## Homo sapiens WLS (Protein wntless homolog) (entries 1 to 214 of 428)

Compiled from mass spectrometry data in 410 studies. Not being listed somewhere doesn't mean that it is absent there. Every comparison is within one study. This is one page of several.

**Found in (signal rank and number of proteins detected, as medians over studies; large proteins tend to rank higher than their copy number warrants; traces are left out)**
• iPSC-derived astrocytes (Homo sapiens with JC polyomavirus) — no. 420 of 7600 (1 study)
• KURAMOCHI cells — no. 360 of 5100 (1 study)
• differentiated neurons — no. 320 of 3200 (1 study)
• brain organoids (Homo sapiens with Oropouche virus) — no. 820 of 5200 (1 study)
• iPSC-derived cardioids — no. 890 of 4600 (1 study)
• cerebrospinal fluid — no. 600 of 1600 (2 studies, 260 to 940)
• telencephalic organoids — no. 1200 of 5900 (1 study)
• OVSAHO cells — no. 1200 of 5000 (1 study)
• D283 Med cells — no. 1700 of 9600 (1 study)
• cervical squamous cell carcinoma cells — no. 1400 of 6300 (1 study)
• ReN-derived astrocytes — no. 880 of 2300 (1 study)
• iPSC-derived cardiac cells — no. 1500 of 6800 (1 study)
• iPSC-derived astrocytes — no. 1600 of 6800 (4 studies, 1300 to 2300)
• WI-38 cells — no. 970 of 2500 (1 study)
• placenta barrier model — no. 1700 of 7000 (1 study)
• MRC-5 cells (Homo sapiens with Simian adenovirus Y25 with Severe acute respiratory syndrome coronavirus 2) — no. 1500 of 5900 (1 study)
• neuroepithelial stem cells — no. 1200 of 3200 (1 study)
• iPSC-derived midbrain progenitor cells — no. 1700 of 6700 (1 study)
• valve interstitial cells — no. 1800 of 7600 (1 study)
• N/TERT-1 keratinocytes — no. 1800 of 6900 (1 study)
• Ewing sarcoma cells — no. 1800 of 7300 (1 study)
• bone marrow mesenchymal stem cells — no. 1800 of 7100 (1 study)
• HT-29 cells — no. 2000 of 8300 (4 studies, 570 to 3500)
• H4 cells — no. 1600 of 5100 (1 study)
• embryoid bodies — no. 1900 of 7200 (1 study)
• HCC1937 cells — no. 1400 of 4100 (1 study)
• cortical organoids — no. 1500 of 4100 (2 studies, 1400 to 1500)
• synovial membrane — no. 1900 of 7000 (1 study)
• KGN cells — no. 1500 of 4100 (1 study)
• H441 cells — no. 2000 of 7600 (3 studies, 1300 to 2700)
• hepatic stellate cells — no. 1900 of 6400 (1 study)
• NT2-D1 cells — no. 1700 of 5000 (1 study)
• MRC-5 cells — no. 1800 of 5900 (1 study)
• iPSC-derived endothelial cells — no. 2000 of 6700 (1 study)
• K029A cells — no. 2000 of 6600 (1 study)
• A673 cells — no. 2000 of 6300 (1 study)
• SF188 cells — no. 1300 of 2800 (1 study)
• mesenchymal stem cells — no. 1400 of 3300 (3 studies, 1300 to 1600)
• fibroblasts — no. 2000 of 6800 (3 studies, 1100 to 2800)
• cerebral organoids — no. 2000 of 6500 (6 studies, 1100 to 4100)
• U-87 MG cells — no. 2100 of 7400 (3 studies, 1000 to 3200)
• anterior lens capsule — no. 1900 of 5500 (1 study)
• neural stem cell spheroids — no. 1300 of 2600 (1 study)
• blood outgrowth endothelial cells — no. 2400 of 8300 (1 study)
• H1299 cells — no. 2200 of 7300 (3 studies, 2200 to 3200)
• differentiated neural progenitor cells — no. 2000 of 5900 (1 study)
• mesangial cells — no. 2200 of 6800 (1 study)
• WM239A cells — no. 2300 of 7200 (1 study)
• IMR-90 cells — no. 2400 of 7500 (1 study)
• RD cells — no. 2400 of 7700 (2 studies, 1900 to 3000)
• astrocytes — no. 2000 of 4800 (2 studies, 1800 to 2100)
• aortic smooth muscle cells — no. 2000 of 5300 (1 study)
• lentoid bodies — no. 2600 of 8700 (1 study)
• neural progenitor cells — no. 2500 of 7500 (2 studies, 1900 to 3000)
• kidney tubular epithelial cells — no. 2800 of 9200 (1 study)
• HT-1080 cells — no. 2700 of 8500 (2 studies, 2500 to 2800)
• SCaBER cells — no. 2100 of 5400 (1 study)
• fibroblasts (Homo sapiens with Human betaherpesvirus 5) — no. 2400 of 6900 (1 study)
• proximal tubular epithelial cells — no. 2300 of 6400 (1 study)
• BJ-5ta cells — no. 2400 of 6400 (1 study)
• astrocytes (Homo sapiens with Human immunodeficiency virus 1 with Severe acute respiratory syndrome coronavirus 2) — no. 2200 of 5600 (1 study)
• SK-MEL-147 cells — no. 2700 of 8000 (1 study)
• astrocytes (Homo sapiens with Severe acute respiratory syndrome coronavirus 2) — no. 2200 of 5600 (1 study)
• NIH:OVCAR-3 cells — no. 2100 of 4900 (1 study)
• kidney endothelial cells — no. 2800 of 8500 (1 study)
• iPSC-derived neuronal cells — no. 2700 of 7600 (1 study)
• NCI-H660 cells — no. 3000 of 9500 (1 study)
• BxPC-3 cells — no. 1800 of 3400 (2 studies)
• HPNE cells — no. 2200 of 4900 (1 study)
• HFF-1 cells (Homo sapiens with Human betaherpesvirus 5) — no. 2200 of 5100 (1 study)
• MO3.13 cells — no. 1700 of 3200 (1 study)
• thoracic aorta — no. 2600 of 6800 (1 study)
• lung endothelial cells — no. 2900 of 8500 (1 study)
• aortic endothelial cells — no. 2900 of 8600 (1 study)
• HSMM-C3 cells — no. 2000 of 4100 (1 study)
• RH36 cells — no. 2000 of 4300 (1 study)
• embryonic stem cells — no. 3000 of 9200 (2 studies, 1600 to 4400)
• iPSC-derived midbrain dopaminergic neurons — no. 2600 of 6800 (2 studies, 2500 to 2700)
• induced hepatocytes — no. 2400 of 5900 (1 study)
• osteoblasts — no. 2700 of 7100 (1 study)
• pheochromocytoma cells — no. 1900 of 3600 (1 study)
• SU.86.86 cells — no. 2800 of 7900 (1 study)
• cancer-associated fibroblasts — no. 2600 of 6700 (2 studies, 2200 to 3000)
• brain endothelial cells — no. 3000 of 8500 (1 study)
• OV231 cells — no. 2700 of 7200 (1 study)
• temporal artery — no. 2100 of 4200 (1 study)
• HUVEC — no. 2800 of 7500 (4 studies, 2100 to 3100)
• BLM cells — no. 2900 of 7700 (1 study)
• IGROV1 cells — no. 2400 of 5200 (1 study)
• ES-2 cells — no. 2300 of 4800 (1 study)
• osteosarcoma cells — no. 2800 of 7100 (1 study)
• hESC-derived organoids — no. 2800 of 7200 (1 study)
• iPSC-derived podocytes — no. 2000 of 3400 (1 study)
• KYSE-270 cells — no. 3100 of 8300 (1 study)
• BT-549 cells — no. 2900 of 7200 (2 studies, 1800 to 4000)
• liver sinusoidal endothelial cells — no. 2800 of 6800 (1 study)
• liver endothelial cells — no. 3200 of 8400 (1 study)
• cardiac endothelial cells — no. 3200 of 8400 (1 study)
• colorectal cancer organoids — no. 2700 of 6200 (1 study)
• craniopharyngioma — no. 2100 of 3600 (1 study)
• neural stem cells — no. 3200 of 8400 (2 studies, 980 to 5400)
• OE33 cells — no. 2400 of 4600 (2 studies, 2200 to 2500)
• 3D bone model — no. 2000 of 3300 (1 study)
• bile duct — no. 2400 of 4600 (1 study)
• glioblastoma cells — no. 3000 of 7200 (3 studies, 2800 to 4300)
• trophectoderm stem cells — no. 1900 of 3000 (1 study)
• colon — no. 2400 of 4400 (2 studies, 1700 to 3100)
• SW480 cells — no. 3000 of 6900 (5 studies, 2300 to 3600)
• carotid atherosclerotic plaque — no. 2400 of 4400 (1 study)
• NCI-H1975 cells — no. 3300 of 7900 (1 study)
• PEO1 cells — no. 2900 of 6300 (1 study)
• CaOV3 cells — no. 2600 of 5000 (1 study)
• pericytes — no. 3000 of 6500 (1 study)
• HFF-1 cells — no. 3100 of 7200 (2 studies, 3000 to 3200)
• KM12SM cells — no. 3000 of 6700 (1 study)
• Caco-2 cells — no. 3100 of 7100 (2 studies, 2900 to 3300)
• HaCaT cells — no. 3500 of 9000 (2 studies, 3000 to 4100)
• A431 cells — no. 3300 of 7900 (1 study)
• GAMG cells — no. 3000 of 6600 (1 study)
• pancreatic cancer cells — no. 3100 of 7000 (2 studies, 2600 to 3700)
• OVCAR-3 cells — no. 3500 of 8700 (2 studies, 2400 to 4600)
• DLD-1 cells — no. 3600 of 8900 (3 studies, 3200 to 3800)
• BT-474 cells — no. 3300 of 7700 (2 studies, 2500 to 4200)
• foreskin fibroblasts — no. 2400 of 3900 (2 studies, 1600 to 3200)
• umbilical vein endothelial cells — no. 2900 of 5900 (3 studies, 2700 to 3000)
• AC16 cells — no. 3100 of 6500 (2 studies, 2800 to 3300)
• EA.hy926 cells — no. 3400 of 7900 (2 studies, 2200 to 4600)
• endothelial colony forming cells — no. 3500 of 8300 (1 study)
• JJN-3 cells — no. 3600 of 8400 (1 study)
• AsPC-1 cells — no. 3200 of 6700 (1 study)
• DAOY cells — no. 3000 of 5900 (2 studies, 2300 to 3700)
• JHOC-5 cells — no. 3200 of 6900 (2 studies, 2900 to 3500)
• tumor pericytes — no. 2900 of 5600 (1 study)
• U251 cells — no. 3200 of 6600 (2 studies, 2700 to 3700)
• Merkel cell carcinoma xenograft tumor (Homo sapiens with Mus musculus) — no. 4100 of 11000 (1 study)
• iPSC-derived cardiomyocytes — no. 3200 of 6400 (4 studies, 2500 to 5200)
• Caco-2 cells (Homo sapiens with Severe acute respiratory syndrome coronavirus 2) — no. 3200 of 6300 (2 studies, 2800 to 3500)
• skin fibroblasts — no. 2500 of 3800 (2 studies, 2200 to 2700)
• urinary bladder — no. 2700 of 4600 (1 study)
• dermal microvascular endothelial cells — no. 3200 of 6500 (1 study)
• SH-SY5Y cells — no. 3900 of 9400 (4 studies, 2800 to 5000)
• SUM159PT cells — no. 3000 of 5600 (4 studies, 2400 to 4100)
• iPSC-derived dopaminergic neurons — no. 3800 of 8800 (1 study)
• iPSC-derived neural cells — no. 3600 of 8300 (1 study)
• EGI-1 cells — no. 3100 of 5800 (1 study)
• coronary artery endothelial cells — no. 2800 of 4800 (1 study)
• LGG275 astrocytoma cells — no. 2900 of 5300 (1 study)
• pluripotent stem cell-derived neurons — no. 2600 of 4100 (1 study)
• 1BR3-hTERT cells — no. 3500 of 7400 (1 study)
• PC-3 cells — no. 3600 of 7600 (3 studies, 2100 to 5500)
• bladder cancer cell lines — no. 2900 of 4900 (1 study)
• kidney organoids — no. 2700 of 4200 (1 study)
• cultured adipocytes — no. 3200 of 6000 (1 study)
• ovarian tumor — no. 3600 of 7700 (2 studies)
• HFFF2 cells (Homo sapiens with Human betaherpesvirus 5) — no. 3400 of 6800 (1 study)
• A375 cells — no. 3700 of 8000 (3 studies, 3500 to 3900)
• HEK293T cells — no. 3400 of 6700 (12 studies, middle half 2800 to 4400)
• Hs 578T cells — no. 3200 of 5800 (1 study)
• cholangiocytes — no. 3600 of 7500 (1 study)
• glioma stem cells — no. 3900 of 8500 (2 studies, 2700 to 5000)
• TIG-3 cells — no. 3400 of 6700 (1 study)
• cardiac fibroblasts — no. 2600 of 3900 (1 study)
• dermal fibroblasts — no. 3200 of 5900 (5 studies, 1700 to 3600)
• Calu-3 cells (Homo sapiens with Severe acute respiratory syndrome coronavirus 2) — no. 3600 of 7400 (3 studies, 3100 to 4600)
• HEK293 Flp-In cells — no. 3900 of 8400 (1 study)
• LPS141 cells — no. 3400 of 6600 (1 study)
• HEK293 cells — no. 3600 of 7200 (25 studies, middle half 2900 to 4300)
• HFFF-TERT fibroblasts (Homo sapiens with Vaccinia virus) — no. 3600 of 6900 (2 studies, 2900 to 4300)
• giant cell tumor of bone cells — no. 3600 of 7000 (1 study)
• prostate cancer cells — no. 3900 of 8400 (2 studies, 1500 to 6400)
• hTERT RPE-1 cells — no. 3600 of 7100 (3 studies, 2200 to 5100)
• soleus muscle — no. 3300 of 5800 (1 study)
• Huh7 cells — no. 3700 of 7300 (4 studies, 3100 to 5500)
• cultured cancer cells — no. 4000 of 8300 (1 study)
• Calu-3 cells — no. 3800 of 7400 (2 studies, 2600 to 5000)
• pancreatic duct-like organoids — no. 2900 of 4200 (1 study)
• organotypic epidermis — no. 3600 of 6700 (1 study)
• keratinocytes — no. 2800 of 4000 (1 study)
• Flp-In 293 cells — no. 3900 of 7700 (1 study)
• HPAF-II cells — no. 3100 of 4900 (1 study)
• HFFF-TERT fibroblasts — no. 3700 of 6900 (2 studies, 3100 to 4300)
• HAP1 cells — no. 3800 of 7200 (8 studies, middle half 3000 to 3900)
• LS174T cells — no. 3500 of 6000 (1 study)
• T-REx-293 cells — no. 3800 of 7100 (2 studies, 3300 to 4200)
• esophagus — no. 3500 of 5900 (2 studies, 3000 to 4000)
• pericytes (Homo sapiens with Human immunodeficiency virus 1 with Severe acute respiratory syndrome coronavirus 2) — no. 3600 of 6500 (1 study)
• DU145 cells — no. 3500 of 6000 (1 study)
• LNCaP AI cells — no. 3700 of 6700 (1 study)
• lung microvascular endothelial cells — no. 3100 of 4600 (1 study)
• brain microvascular endothelial cells — no. 3700 of 6500 (2 studies, 3300 to 4100)
• midbrain organoids — no. 3600 of 6300 (1 study)
• pericytes (Homo sapiens with Severe acute respiratory syndrome coronavirus 2) — no. 3700 of 6500 (1 study)
• intestinal organoid monolayers (Homo sapiens with microbial community) — no. 3700 of 6300 (1 study)
• gastric cancer cell lines — no. 4000 of 7500 (1 study)
• UM-UC-3 cells — no. 3300 of 5200 (1 study)
• pancreas — no. 3700 of 6400 (2 studies, 3100 to 4300)
• MDA-MB-231 cells — no. 4100 of 7700 (7 studies, 2000 to 5300)
• OECM-1 cells — no. 3800 of 6700 (1 study)
• N/TERT keratinocytes — no. 3200 of 4700 (1 study)
• melanoma — no. 4000 of 7400 (2 studies, 3900 to 4100)
• skin — no. 3200 of 4800 (1 study)
• SK-N-BE(2) cells — no. 3600 of 6000 (1 study)
• U2OS cells — no. 4100 of 7600 (7 studies, 2000 to 5500)
• PANC-1 cells — no. 4100 of 7600 (2 studies, 3500 to 4700)
• synovial fibroblasts — no. 3700 of 6000 (1 study)
• KM12 cells — no. 3900 of 6700 (1 study)
• colorectal tumor — no. 4300 of 8000 (2 studies, 3700 to 4800)
• DKFZ-BT40 cells — no. 3600 of 5600 (1 study)
• PSN1 cells — no. 4500 of 8900 (1 study)
• MDA-MB-468 cells — no. 4500 of 8800 (2 studies, 4400 to 4500)
• ARPE-19 cells — no. 4400 of 8300 (1 study)
• HFFF2 cells — no. 3900 of 6700 (1 study)
• HCT-15 cells — no. 3500 of 5400 (1 study)
• KM12C cells — no. 4000 of 6800 (1 study)